Title: Slc39a10 – Solute carrier family 39 member 10, Rattus norvegicus

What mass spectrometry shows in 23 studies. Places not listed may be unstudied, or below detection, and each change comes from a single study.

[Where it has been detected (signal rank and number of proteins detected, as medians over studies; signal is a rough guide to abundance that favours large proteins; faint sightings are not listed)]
  cortical neurons	#1400 of 4700 (1 study)
  neurointermediate lobe of pituitary	#2000 of 7400 (2 studies, 1900 to 2100)
  medial prefrontal cortex	#1600 of 4500 (1 study)
  medial amygdala	#2100 of 4500 (1 study)
  cultured neuronal cells	#2600 of 6300 (1 study)
  frontal cortex	#2600 of 5800 (2 studies, 2500 to 2700)
  bone marrow mesenchymal stromal cells	#3200 of 7300 (1 study)
  hippocampus	#3000 of 5600 (5 studies, 1500 to 3300)
  nucleus accumbens	#3200 of 5900 (2 studies, 1700 to 4700)
  cerebellum molecular layer	#3000 of 5100 (1 study)
  brain	#2600 of 3900 (3 studies, 2300 to 2900)
  cerebellar white matter	#3100 of 4900 (1 study)
  INS-1E cells	#4800 of 10000 (1 study)
  heart primordium	#4600 of 7200 (1 study)
  primitive heart tube	#4700 of 7100 (1 study)
  heart	#4700 of 6700 (1 study)

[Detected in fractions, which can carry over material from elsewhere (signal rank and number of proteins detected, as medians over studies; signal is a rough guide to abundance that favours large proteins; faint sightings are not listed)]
  cultured neuronal cells, culture medium	#490 of 2900 (1 study)
  frontal cortex, synaptosomes	#1800 of 6700 (1 study)
  INS-1E cells, nucleus	#2400 of 9300 (1 study)

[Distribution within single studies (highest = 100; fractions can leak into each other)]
  fractions of INS-1E cells: nucleus 100, whole 31, membranes 26, cytoplasm 7

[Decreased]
  thapsigargin 200 nM (24 h) vs untreated, in rat INS-1E insulinoma cells: 1.5× (n=2)
  3 days of differentiation vs undifferentiated myoblasts, in membrane-enriched fraction of rat L6 myoblast cell line differentiated into myotubes: 1.8× (n=3)
  7-day myotubes vs undifferentiated myoblasts, in membrane-enriched fraction of rat L6 myoblast cell line differentiated into myotubes: 2.2× (n=3)

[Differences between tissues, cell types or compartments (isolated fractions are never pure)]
  cytoplasm vs total lysate, in Rattus norvegicus INS-1E cells: 5.8× lower (n=3)
  nucleus vs total lysate, in Rattus norvegicus INS-1E cells: 3× higher (n=3)